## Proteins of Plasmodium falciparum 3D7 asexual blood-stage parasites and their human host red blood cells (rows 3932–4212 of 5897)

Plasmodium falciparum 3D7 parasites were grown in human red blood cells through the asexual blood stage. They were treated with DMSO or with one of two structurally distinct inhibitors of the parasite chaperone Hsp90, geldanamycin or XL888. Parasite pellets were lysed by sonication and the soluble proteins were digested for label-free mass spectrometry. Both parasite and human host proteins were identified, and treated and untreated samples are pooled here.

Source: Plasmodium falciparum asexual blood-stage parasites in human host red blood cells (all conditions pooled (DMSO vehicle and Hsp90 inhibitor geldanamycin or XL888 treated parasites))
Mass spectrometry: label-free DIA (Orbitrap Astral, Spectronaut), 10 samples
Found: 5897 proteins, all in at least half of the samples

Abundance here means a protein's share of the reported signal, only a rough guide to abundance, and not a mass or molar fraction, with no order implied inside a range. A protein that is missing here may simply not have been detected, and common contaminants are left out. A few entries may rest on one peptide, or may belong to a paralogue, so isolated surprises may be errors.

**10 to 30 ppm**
ACSL5 (Long-chain-fatty-acid--CoA ligase 5) from Homo sapiens; ACTR2 (Actin-related protein 2) from Homo sapiens; AK2 (Adenylate kinase 2, mitochondrial) from Homo sapiens; ALDH3B1 (Aldehyde dehydrogenase family 3 member B1) from Homo sapiens; ALG5 (Dolichyl-phosphate beta-glucosyltransferase) from Homo sapiens; ANPEP (Aminopeptidase N) from Homo sapiens; ANXA2 (Annexin A2) from Homo sapiens; ARCN1 (Coatomer subunit delta) from Homo sapiens; ARMC5 (Armadillo repeat-containing protein 5) from Homo sapiens; ARMC8 (Armadillo repeat-containing protein 8) from Homo sapiens; ATG9A (Autophagy-related protein 9A) from Homo sapiens; ATP2A2 (Sarcoplasmic/endoplasmic reticulum calcium ATPase 2) from Homo sapiens; ATP5PD (ATP synthase peripheral stalk subunit d, mitochondrial) from Homo sapiens; C2CD5 (C2 domain-containing protein 5) from Homo sapiens; CAD (Multifunctional protein CAD) from Homo sapiens; CARS1 (Cysteine--tRNA ligase, cytoplasmic) from Homo sapiens.
CASP8 (Caspase-8) from Homo sapiens; CBX3 (Chromobox protein homolog 3) from Homo sapiens; CCNDBP1 (Cyclin-D1-binding protein 1) from Homo sapiens; CIAO2A (Cytosolic iron-sulfur assembly component 2A) from Homo sapiens; CKAP5 (Cytoskeleton-associated protein 5) from Homo sapiens; CLDND1 (Claudin domain-containing protein 1) from Homo sapiens; CNDP2 (Cytosolic non-specific dipeptidase) from Homo sapiens; COX4I1 (Cytochrome c oxidase subunit 4 isoform 1, mitochondrial) from Homo sapiens; COX5B (Cytochrome c oxidase subunit 5B, mitochondrial) from Homo sapiens; COX7A2 (Cytochrome c oxidase subunit 7A2, mitochondrial) from Homo sapiens; CPOX (Oxygen-dependent coproporphyrinogen-III oxidase, mitochondrial) from Homo sapiens; CSK (Tyrosine-protein kinase CSK) from Homo sapiens; CTDNEP1 (CTD nuclear envelope phosphatase 1) from Homo sapiens; CUL5 (Cullin-5) from Homo sapiens; DDX39B (Spliceosome RNA helicase DDX39B) from Homo sapiens; DDX3X (ATP-dependent RNA helicase DDX3X) from Homo sapiens.
DNAJC5 (DnaJ homolog subfamily C member 5) from Homo sapiens; DOLPP1 (Dolichyldiphosphatase 1) from Homo sapiens; EEFSEC (Selenocysteine-specific elongation factor) from Homo sapiens; EFHD2 (EF-hand domain-containing protein D2) from Homo sapiens; EIF2B1 (Translation initiation factor eIF2B subunit alpha) from Homo sapiens; ETF1 (Eukaryotic peptide chain release factor subunit 1) from Homo sapiens; FAH (Fumarylacetoacetase) from Homo sapiens; FCGR3A (Low affinity immunoglobulin gamma Fc region receptor III-A) from Homo sapiens; FCHO2 (F-BAR domain only protein 2) from Homo sapiens; FCN1 (Ficolin-1) from Homo sapiens; FER1L6-AS1 (Putative uncharacterized protein FER1L6-AS1) from Homo sapiens; FVRT1 (Divalent metal transporter 1) from Plasmodium falciparum; G3BP1 (Ras GTPase-activating protein-binding protein 1) from Homo sapiens; GSDMD (Gasdermin-D) from Homo sapiens; GSTM2 (Glutathione S-transferase Mu 2) from Homo sapiens; HK1 (Hexokinase-1) from Homo sapiens.
HNRNPAB (Heterogeneous nuclear ribonucleoprotein A/B) from Homo sapiens; HP1BP3 (Heterochromatin protein 1-binding protein 3) from Homo sapiens; HS1BP3 (HCLS1-binding protein 3) from Homo sapiens; HSP90AB2P (Putative heat shock protein HSP 90-beta 2) from Homo sapiens; IQGAP2 (Ras GTPase-activating-like protein IQGAP2) from Homo sapiens; ITGA2B (Integrin alpha-IIb) from Homo sapiens; KCTD6 (BTB/POZ domain-containing protein KCTD6) from Homo sapiens; KLHL18 (Kelch-like protein 18) from Homo sapiens; LHFPL2 (LHFPL tetraspan subfamily member 2 protein) from Homo sapiens; LSM3 (U6 snRNA-associated Sm-like protein LSm3) from Homo sapiens; LTA4H (Leukotriene A-4 hydrolase) from Homo sapiens; MINDY3 (Ubiquitin carboxyl-terminal hydrolase MINDY-3) from Homo sapiens; MRE11 (Double-strand break repair protein MRE11) from Homo sapiens; MSN (Moesin) from Homo sapiens; MTOR (Serine/threonine-protein kinase mTOR) from Homo sapiens; NCL (Nucleolin) from Homo sapiens.
NDUFA4 (Cytochrome c oxidase subunit NDUFA4) from Homo sapiens; NECAP2 (Adaptin ear-binding coat-associated protein 2) from Homo sapiens; NEDD4 (E3 ubiquitin-protein ligase NEDD4) from Homo sapiens; NHLRC2 (NHL repeat-containing protein 2) from Homo sapiens; NQO2 (Ribosyldihydronicotinamide dehydrogenase [quinone]) from Homo sapiens; ORF101 (ORF101 protein) from Plasmodium falciparum; OSBPL8 (Oxysterol-binding protein-related protein 8) from Homo sapiens; OSTF1 (Osteoclast-stimulating factor 1) from Homo sapiens; PAIP1 (Polyadenylate-binding protein-interacting protein 1) from Homo sapiens; PANK2 (Pantothenate kinase 2, mitochondrial) from Homo sapiens; PCYOX1L (Prenylcysteine oxidase 1-like) from Homo sapiens; PDEbeta (Dual 3',5'-cyclic-AMP and -GMP phosphodiesterase beta) from Plasmodium falciparum; PDXP (Chronophin) from Homo sapiens; PDZD8 (PDZ domain-containing protein 8) from Homo sapiens; PDZK1IP1 (PDZK1-interacting protein 1) from Homo sapiens; PEAR1 (Platelet endothelial aggregation receptor 1) from Homo sapiens.
PF14_0444 (Uncharacterized protein PF3D7_1446700) from Plasmodium falciparum; PF3D7_0102800 (Seipin domain-containing protein, putative) from Plasmodium falciparum; PF3D7_0105500 (Uncharacterized protein) from Plasmodium falciparum; PF3D7_0111300 (P-loop containing nucleoside triphosphate hydrolase, putative) from Plasmodium falciparum; PF3D7_0113700 (Heat shock protein 40, type II) from Plasmodium falciparum; PF3D7_0210000 (Secretory complex protein 61 gamma subunit) from Plasmodium falciparum; PF3D7_0212200 (Ribosomal protein L12, mitochondrial, putative) from Plasmodium falciparum; PF3D7_0212800 (Multidrug efflux pump, putative) from Plasmodium falciparum; PF3D7_0214300 (Transcription factor with AP2 domain(S)) from Plasmodium falciparum; PF3D7_0220700 (Exported protein (Hyp9)) from Plasmodium falciparum; PF3D7_0403100 (Regulator of chromosome condensation, putative) from Plasmodium falciparum; PF3D7_0404600 (Uncharacterized protein) from Plasmodium falciparum; PF3D7_0411200 (tRNA(Ile)-lysidine synthetase) from Plasmodium falciparum; PF3D7_0417800 (Cdc2-related protein kinase 1) from Plasmodium falciparum; PF3D7_0418300 (Uncharacterized protein) from Plasmodium falciparum; PF3D7_0419900 (Phosphatidylinositol 4-kinase, putative) from Plasmodium falciparum.
PF3D7_0422200 (Erythrocyte membrane-associated antigen) from Plasmodium falciparum; PF3D7_0508200 (Longevity-assurance (LAG1) protein, putative) from Plasmodium falciparum; PF3D7_0510200 (Peptidyl-prolyl cis-trans isomerase) from Plasmodium falciparum; PF3D7_0511300 (MORN repeat protein, putative) from Plasmodium falciparum; PF3D7_0514300 (aspartate--tRNA ligase) from Plasmodium falciparum; PF3D7_0514800 (Kinase) from Plasmodium falciparum; PF3D7_0521500 (Ribosomal large subunit pseudouridylate synthase, putative) from Plasmodium falciparum; PF3D7_0528600 (Uncharacterized protein) from Plasmodium falciparum; PF3D7_0603200 (Mitochondrial chaperone BCS1, putative) from Plasmodium falciparum; PF3D7_0604700 (Glyoxalase I-like protein GILP) from Plasmodium falciparum; PF3D7_0605500 (Cyclin dependent kinase binding protein, putative) from Plasmodium falciparum; PF3D7_0609800 (Palmitoyltransferase) from Plasmodium falciparum; PF3D7_0610100 (Pre-mRNA-splicing factor SLU7) from Plasmodium falciparum; PF3D7_0612600 (Cytoplasmic tRNA 2-thiolation protein 1) from Plasmodium falciparum; PF3D7_0617400 (Erythrocyte membrane protein 1, PfEMP1) from Plasmodium falciparum; PF3D7_0617600 (Stevor) from Plasmodium falciparum.
PF3D7_0618600 (Rhomboid-like protease) from Plasmodium falciparum; PF3D7_0619600 (Heptatricopeptide repeat-containing protein) from Plasmodium falciparum; PF3D7_0622500 (16S rRNA (uracil(1498)-N(3))-methyltransferase) from Plasmodium falciparum; PF3D7_0626300 (beta-ketoacyl-[acyl-carrier-protein] synthase I) from Plasmodium falciparum; PF3D7_0627400 (Mitochondrial import inner membrane translocase subunit TIM22) from Plasmodium falciparum; PF3D7_0627900 (Ribonuclease P protein subunit p29, putative) from Plasmodium falciparum; PF3D7_0719800 (Uncharacterized protein) from Plasmodium falciparum; PF3D7_0730400 (IMP1-like protein, putative) from Plasmodium falciparum; PF3D7_0800300 (Erythrocyte membrane protein 1, PfEMP1) from Plasmodium falciparum; PF3D7_0801700 (Sentrin-specific protease 2, putative) from Plasmodium falciparum; PF3D7_0802100 (AP2 domain transcription factor, putative) from Plasmodium falciparum; PF3D7_0802600 (Adenylyl cyclase beta) from Plasmodium falciparum; PF3D7_0803300 (Mitogen-activated protein kinase organizer 1, putative) from Plasmodium falciparum; PF3D7_0805000 (Alpha/beta hydrolase, putative) from Plasmodium falciparum; PF3D7_0805200 (Gamete release protein, putative) from Plasmodium falciparum; PF3D7_0807400 (Coenzyme Q-binding protein COQ10 homolog, mitochondrial) from Plasmodium falciparum.
PF3D7_0818000 (U4/U6.U5 small nuclear ribonucleoprotein, putative) from Plasmodium falciparum; PF3D7_0829400 (Prolyl 4-hydroxylase subunit alpha, putative) from Plasmodium falciparum; PF3D7_0830900 (Plasmodium RESA N-terminal domain-containing protein) from Plasmodium falciparum; PF3D7_0831500 (Plasmodium RESA N-terminal domain-containing protein) from Plasmodium falciparum; PF3D7_0900400 (Rifin) from Plasmodium falciparum; PF3D7_0903600.1 (Uncharacterized protein) from Plasmodium falciparum; PF3D7_0905700.1 (Autophagy-related protein 3, putative) from Plasmodium falciparum; PF3D7_0912000 (Uncharacterized protein) from Plasmodium falciparum; PF3D7_0914800 (GINS complex subunit Psf3, putative) from Plasmodium falciparum; PF3D7_0917700 (GPN-loop GTPase 2) from Plasmodium falciparum; PF3D7_0920200 (NudC domain-containing protein 1) from Plasmodium falciparum; PF3D7_0921500 (Uncharacterized protein) from Plasmodium falciparum; PF3D7_0929700 (Uncharacterized protein) from Plasmodium falciparum; PF3D7_0934000 (histidine--tRNA ligase) from Plasmodium falciparum; PF3D7_0935100 (Protein kish) from Plasmodium falciparum; PF3D7_1004900 (Plasmodium RESA N-terminal domain-containing protein) from Plasmodium falciparum.
PF3D7_1009500 (Metalloprotease, putative) from Plasmodium falciparum; PF3D7_1009900 (Heptatricopeptide repeat-containing protein, putative) from Plasmodium falciparum; PF3D7_1010500 (Ankyrin-repeat protein, putative) from Plasmodium falciparum; PF3D7_1010900 (PIH1 N-terminal domain-containing protein) from Plasmodium falciparum; PF3D7_1014300 (SPRY domain-containing protein, putative) from Plasmodium falciparum; PF3D7_1016700 (Plasmodium RESA N-terminal domain-containing protein) from Plasmodium falciparum; PF3D7_1023400 (HORMA domain protein, putative) from Plasmodium falciparum; PF3D7_1024900 (Uncharacterized protein) from Plasmodium falciparum; PF3D7_1031700 (Protein phosphatase inhibitor 3) from Plasmodium falciparum; PF3D7_1036800 (Acetyl-CoA transporter, putative) from Plasmodium falciparum; PF3D7_1040500 (Rifin) from Plasmodium falciparum; PF3D7_1110300 (G-patch domain-containing protein) from Plasmodium falciparum; PF3D7_1110900 (ES2 protein, putative) from Plasmodium falciparum; PF3D7_1119100 (tRNA (guanine(9)-N(1))-methyltransferase) from Plasmodium falciparum; PF3D7_1122800 (Calcium-dependent protein kinase 6) from Plasmodium falciparum; PF3D7_1132100 (RNA-binding protein, putative) from Plasmodium falciparum.
PF3D7_1132400 (Chloroquine resistance transporter) from Plasmodium falciparum; PF3D7_1139700 (NADPH:adrenodoxin oxidoreductase, mitochondrial) from Plasmodium falciparum; PF3D7_1146600 (Oocyst rupture protein 1, putative) from Plasmodium falciparum; PF3D7_1204600 (tRNA(adenine(34)) deaminase) from Plasmodium falciparum; PF3D7_1208400 (Amino acid transporter, putative) from Plasmodium falciparum; PF3D7_1210000 (50S ribosomal protein L1, apicoplast, putative) from Plasmodium falciparum; PF3D7_1214400 (ER membrane protein complex subunit 6) from Plasmodium falciparum; PF3D7_1222000 (3'-phosphate/5'-hydroxy nucleic acid ligase) from Plasmodium falciparum; PF3D7_1223000 (Uncharacterized protein) from Plasmodium falciparum; PF3D7_1228700 (Uncharacterized protein) from Plasmodium falciparum; PF3D7_1243000 (Syntaxin, Qa-SNARE family) from Plasmodium falciparum; PF3D7_1247500 (non-specific serine/threonine protein kinase) from Plasmodium falciparum; PF3D7_1248100 (tRNA N(3)-methylcytidine methyltransferase) from Plasmodium falciparum; PF3D7_1251600 (Uncharacterized protein) from Plasmodium falciparum; PF3D7_1300300 (Erythrocyte membrane protein 1, PfEMP1) from Plasmodium falciparum; PF3D7_1301600 (Erythrocyte binding antigen-140) from Plasmodium falciparum.
PF3D7_1304200.1 (Magnesium transporter) from Plasmodium falciparum; PF3D7_1314300 (MACRO domain-containing protein, putative) from Plasmodium falciparum; PF3D7_1314900 (General transcription factor IIH subunit) from Plasmodium falciparum; PF3D7_1317300 (RRM domain-containing protein) from Plasmodium falciparum; PF3D7_1321800 (Vesicle transport protein) from Plasmodium falciparum; PF3D7_1322300 (BRCT domain-containing protein) from Plasmodium falciparum; PF3D7_1323300 (N-alpha-acetyltransferase 40) from Plasmodium falciparum; PF3D7_1327400 (Uncharacterized protein) from Plasmodium falciparum; PF3D7_1336000 (Uncharacterized protein) from Plasmodium falciparum; PF3D7_1337100 (Protein kinase 6) from Plasmodium falciparum; PF3D7_1340100 (Ribosomal RNA-processing protein 42) from Plasmodium falciparum; PF3D7_1343400 (DNA repair protein RAD5, putative) from Plasmodium falciparum; PF3D7_1347100 (DNA topoisomerase) from Plasmodium falciparum; PF3D7_1362400 (Calpain) from Plasmodium falciparum; PF3D7_1369600 (Uncharacterized protein) from Plasmodium falciparum; PF3D7_1400200 (Rifin) from Plasmodium falciparum.
PF3D7_1405000 (Uncharacterized protein) from Plasmodium falciparum; PF3D7_1405200 (Trafficking protein particle complex subunit) from Plasmodium falciparum; PF3D7_1411300 (DnaJ protein, putative) from Plasmodium falciparum; PF3D7_1421100 (Haloacid dehalogenase-like hydrolase) from Plasmodium falciparum; PF3D7_1422500 (RING-type E3 ubiquitin transferase) from Plasmodium falciparum; PF3D7_1427600 (Magnesium transporter) from Plasmodium falciparum; PF3D7_1428200 (Major facilitator superfamily domain-containing protein, putative) from Plasmodium falciparum; PF3D7_1443700 (Dephospho-CoA kinase, putative) from Plasmodium falciparum; PF3D7_1444400 (Uncharacterized protein) from Plasmodium falciparum; PF3D7_1445300 (Small ribosomal subunit protein mS29) from Plasmodium falciparum; PF3D7_1449100 (CLASP domain-containing protein, putative) from Plasmodium falciparum; PF3D7_1449800 (Uncharacterized protein) from Plasmodium falciparum; PF3D7_1452500 (Syntaxin-6, putative) from Plasmodium falciparum; PF3D7_1455700 (Asparagine-rich protein) from Plasmodium falciparum; PF3D7_1463700 (Cyclin 1) from Plasmodium falciparum; PF3D7_1467700 (CHCH domain-containing protein) from Plasmodium falciparum.
PF3D7_1469300 (Pre-rRNA-processing protein PNO1, putative) from Plasmodium falciparum; PF3D7_1470800 (Chloroquine resistance marker protein) from Plasmodium falciparum; PF3D7_1472700 (DNA-directed RNA polymerase, alpha subunit, putative) from Plasmodium falciparum; PGLYRP2 (N-acetylmuramoyl-L-alanine amidase) from Homo sapiens; PHB1 (Prohibitin 1) from Homo sapiens; PHB2 (Prohibitin-2) from Homo sapiens; PICALM (Phosphatidylinositol-binding clathrin assembly protein) from Homo sapiens; PIK3R6 (Phosphoinositide 3-kinase regulatory subunit 6) from Homo sapiens; PLBD1 (Phospholipase B-like 1) from Homo sapiens; PLSCR3 (Phospholipid scramblase 3) from Homo sapiens; PLXNA1 (Plexin-A1) from Homo sapiens; POLR2J/POLR2J2/POLR2J3 (DNA-directed RNA polymerase II subunit RPB11-a) from Homo sapiens; POLR3A (DNA-directed RNA polymerase III subunit RPC1) from Homo sapiens; PPIL3 (Peptidyl-prolyl cis-trans isomerase-like 3) from Homo sapiens; PPP6R3 (Serine/threonine-protein phosphatase 6 regulatory subunit 3) from Homo sapiens; PRKACB (cAMP-dependent protein kinase catalytic subunit beta) from Homo sapiens.
PRKDC (DNA-dependent protein kinase catalytic subunit) from Homo sapiens; PRUNE1 (Exopolyphosphatase PRUNE1) from Homo sapiens; PSMG3 (Proteasome assembly chaperone 3) from Homo sapiens; PTPN1 (Tyrosine-protein phosphatase non-receptor type 1) from Homo sapiens; PTRH2 (Peptidyl-tRNA hydrolase 2, mitochondrial) from Homo sapiens; QDPR (Dihydropteridine reductase) from Homo sapiens; RAB22A (Ras-related protein Rab-22A) from Homo sapiens; RANBP10 (Ran-binding protein 10) from Homo sapiens; RBKS (Ribokinase) from Homo sapiens; RBM8A (RNA-binding protein 8A) from Homo sapiens; ROCK1 (Rho-associated protein kinase 1) from Homo sapiens; RPL18 (Large ribosomal subunit protein eL18) from Homo sapiens; RPL8 (Large ribosomal subunit protein uL2) from Homo sapiens; RPN2 (Dolichyl-diphosphooligosaccharide--protein glycosyltransferase subunit 2) from Homo sapiens; RPS23 (Small ribosomal subunit protein uS12) from Homo sapiens; RPS6KB2 (Ribosomal protein S6 kinase beta-2) from Homo sapiens.
RPSA2/RPSA (Small ribosomal subunit protein uS2B) from Homo sapiens; SAMHD1 (Deoxynucleoside triphosphate triphosphohydrolase SAMHD1) from Homo sapiens; SCFD2 (Sec1 family domain-containing protein 2) from Homo sapiens; SEPTIN2 (Septin-2) from Homo sapiens; SHBG (Sex hormone-binding globulin) from Homo sapiens; Sir2B (NAD-dependent protein deacetylase Sir2B) from Plasmodium falciparum; SKIC2 (Superkiller complex protein 2) from Homo sapiens; SLC27A2 (Long-chain fatty acid transport protein 2) from Homo sapiens; SMAD2 (Mothers against decapentaplegic homolog 2) from Homo sapiens; SMYD5 (Protein-lysine N-trimethyltransferase SMYD5) from Homo sapiens; SNRPD3 (Small nuclear ribonucleoprotein Sm D3) from Homo sapiens; SNX15 (Sorting nexin-15) from Homo sapiens; SNX2 (Sorting nexin-2) from Homo sapiens; SRP14 (Signal recognition particle 14 kDa protein) from Homo sapiens; SRRT (Serrate RNA effector molecule homolog) from Homo sapiens; STAT5A (Signal transducer and activator of transcription 5A) from Homo sapiens.
STAT5B (Signal transducer and activator of transcription 5B) from Homo sapiens; STX16 (Syntaxin-16) from Homo sapiens; STX5 (Syntaxin-5) from Homo sapiens; SufE (Cysteine desulfuration protein SufE) from Plasmodium falciparum; TARDBP (TAR DNA-binding protein 43) from Homo sapiens; TBC1D17 (TBC1 domain family member 17) from Homo sapiens; TFRC (Transferrin receptor protein 1) from Homo sapiens; TMED2 (Transmembrane emp24 domain-containing protein 2) from Homo sapiens; TMED5 (Transmembrane emp24 domain-containing protein 5) from Homo sapiens; TMEM205 (Transmembrane protein 205) from Homo sapiens; TMEM33 (Transmembrane protein 33) from Homo sapiens; TMPO (Lamina-associated polypeptide 2, isoforms beta/gamma) from Homo sapiens; TNPO3 (Transportin-3) from Homo sapiens; TOR1A (Torsin-1A) from Homo sapiens; TRPV2 (Transient receptor potential cation channel subfamily V member 2) from Homo sapiens; UBA3 (NEDD8-activating enzyme E1 catalytic subunit) from Homo sapiens.
UBA5 (Ubiquitin-like modifier-activating enzyme 5) from Homo sapiens; UBXN6 (UBX domain-containing protein 6) from Homo sapiens; UCHL3 (Ubiquitin carboxyl-terminal hydrolase isozyme L3) from Homo sapiens; UPF3B (Regulator of nonsense transcripts 3B) from Homo sapiens; USE1 (Vesicle transport protein USE1) from Homo sapiens; USP24 (Ubiquitin carboxyl-terminal hydrolase 24) from Homo sapiens; VNN2 (Pantetheine hydrolase VNN2) from Homo sapiens; YBEY (Endoribonuclease YbeY) from Homo sapiens; ZNF665 (Zinc finger protein 665) from Homo sapiens.